## betaG IP10750p, Drosophila melanogaster

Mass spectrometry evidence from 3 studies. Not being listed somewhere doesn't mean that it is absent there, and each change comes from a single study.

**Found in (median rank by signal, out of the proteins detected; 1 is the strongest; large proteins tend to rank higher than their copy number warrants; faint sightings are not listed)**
- S2R+ cells  #1600 of 4200 (1 study)
- larva  #2800 of 5000 (1 study)
- prepupa  #4000 of 6900 (1 study)

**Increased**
- heterozygous dilp1 mutation vs mtDNA mutator alone — whole third instar Drosophila melanogaster larvae — 1.8-fold (n=4)